Gaa Lysosomal alpha-glucosidase in Rattus norvegicus

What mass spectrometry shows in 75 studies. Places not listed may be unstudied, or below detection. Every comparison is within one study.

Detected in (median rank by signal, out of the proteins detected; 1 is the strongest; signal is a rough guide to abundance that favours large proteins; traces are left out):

• NR8383 macrophages — #73 of 1300 (1 study)
• bone marrow mesenchymal stromal cells — #230 of 7300 (1 study)
• urine — #140 of 1900 (1 study)
• PC12 cells — #230 of 3700 (2 studies, 110 to 340)
• cultured neuronal cells — #310 of 6300 (1 study)
• INS-1E cells — #320 of 6300 (2 studies, 310 to 320)
• INS-1 cells — #320 of 5000 (1 study)
• RCS cells — #340 of 3400 (1 study)
• neurointermediate lobe of pituitary — #570 of 7400 (2 studies, 520 to 620)
• NR8383 cells — #410 of 3700 (2 studies, 110 to 710)
• prostate — #440 of 3900 (1 study)
• cardiac fibroblasts — #430 of 2800 (1 study)
• C6 cells — #310 of 1300 (1 study)
• cardiomyocyte-neuron co-culture — #420 of 2500 (1 study)
• INS-1 832/13 cells — #500 of 3200 (1 study)
• atrial cardiomyocytes — #620 of 4400 (1 study)
• R28 cells — #680 of 4200 (1 study)
• medial amygdala — #730 of 4500 (1 study)
• cerebrospinal fluid — #380 of 990 (1 study)
• cortical neurons — #860 of 4700 (1 study)
• cardiomyocytes — #870 of 4000 (3 studies, 770 to 990)
• oligodendrocyte precursor cells — #1100 of 3400 (1 study)
• ovary — #890 of 2400 (1 study)
• lateral septum — #1200 of 3800 (1 study)
• nucleus accumbens — #1600 of 5900 (2 studies, 1500 to 1800)
• spinal cord — #1800 of 5500 (4 studies, 1100 to 2100)
• kidney — #1800 of 5100 (5 studies, 1300 to 2300)
• spinal dorsal horn — #1100 of 1700 (1 study)
• astrocytes — #1300 of 2200 (2 studies, 480 to 2000)
• heart ventricle — #1300 of 2100 (1 study)
• medial prefrontal cortex — #2000 of 4500 (1 study)
• hippocampus — #2000 of 4600 (8 studies, middle half 1700 to 2300)
• cerebellar white matter — #2100 of 4900 (1 study)
• submandibular gland — #2200 of 4700 (1 study)
• brain — #1900 of 3300 (6 studies, 1600 to 2400)
• kidney tubules — #2700 of 5900 (1 study)
• testis — #1900 of 2900 (3 studies, 1800 to 2700)
• spleen — #1800 of 2600 (1 study)
• Sertoli cells — #2400 of 4400 (1 study)
• cerebral cortex — #2300 of 3900 (1 study)
• left atrium — #2900 of 5600 (1 study)
• left ventricle — #2800 of 5400 (1 study)
• right atrium — #2900 of 5700 (1 study)
• neocortex — #2200 of 3300 (1 study)
• liver — #2500 of 4100 (5 studies, 2100 to 2700)
• cerebellum molecular layer — #2900 of 5100 (1 study)
• heart — #2700 of 4500 (6 studies, 1900 to 3100)
• right ventricle — #3000 of 5300 (1 study)
• frontal cortex — #3200 of 5800 (2 studies, 3100 to 3200)
• glomerulus — #3600 of 6200 (1 study)

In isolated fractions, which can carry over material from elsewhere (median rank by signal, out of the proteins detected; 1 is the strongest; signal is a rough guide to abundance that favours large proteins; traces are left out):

• INS-1E cells, membranes — #170 of 9300 (1 study)
• cultured neuronal cells, culture medium — #120 of 2900 (1 study)
• PC12 cells, culture medium — #310 of 1600 (2 studies, 290 to 330)
• INS-1E cells, nucleus — #1000 of 9300 (1 study)
• cultured neurons, membranes — #560 of 2300 (1 study)
• L6 myoblasts, membranes — #1200 of 6200 (1 study)

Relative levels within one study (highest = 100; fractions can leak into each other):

• kidney 100, testis 71, skeletal muscle 67, lung 36
• microvascular fragment spheroids 100, tumor cell spheroids 46, angiotumoroids 43
• fractions of INS-1E cells: membranes 100, whole 47, nucleus 19, cytoplasm 3

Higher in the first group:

• membrane-enriched fraction of rat L6 myoblast cell line differentiated into myotubes | 1 day of differentiation vs undifferentiated myoblasts | 1.4× (n=3)
• membrane-enriched fraction of rat L6 myoblast cell line differentiated into myotubes | 3 days of differentiation vs undifferentiated myoblasts | 2.4× (n=3)
• membrane-enriched fraction of rat L6 myoblast cell line differentiated into myotubes | 7-day myotubes vs undifferentiated myoblasts | 2.2× (n=3)
• rat RCS chondrosarcoma cells | Torin1 vs untreated, wild type | 1.7× (n=4)
• rat RCS chondrosarcoma cells | Torin1 vs untreated, Fam134a knockout | 1.6× (n=4)
• rat RCS chondrosarcoma cells | Torin1 vs untreated, Tex264 knockout | 1.6× (n=4)

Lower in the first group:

• angiotumoroids of primary rat breast tumor cells co-cultured with adipose-derived microvascular fragments in low-attachment culture vs spheroids of rat adipose-derived microvascular fragments grown in low-attachment culture | angiotumoroid (tumor cells plus microvascular fragments) vs microvascular fragment spheroid | 2.2× (n=4)

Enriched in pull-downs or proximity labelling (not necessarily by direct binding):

• streptavidin pull-downs of pacSph-labelled sphingolipid-protein complexes from Sgpl1-knockout rat Ins1E cells | UV crosslinking vs no UV, after pacSph labelling | 39× (n=4, technical repeats)

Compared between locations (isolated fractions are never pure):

• Rattus norvegicus | cardiac fibroblasts vs cardiomyocytes | 2.1× higher (n=3)
• Rattus norvegicus INS-1E cells | cytoplasm vs total lysate | 18× lower (n=3)
• Rattus norvegicus INS-1E cells | membrane fraction vs total lysate | 1.7× higher (n=3)
• Rattus norvegicus INS-1E cells | nucleus vs total lysate | 2.6× lower (n=3)
• Rattus norvegicus | kidney vs lung | 6× higher (n=8, technical repeats)
• Rattus norvegicus | lung vs kidney | 3× lower (n=4)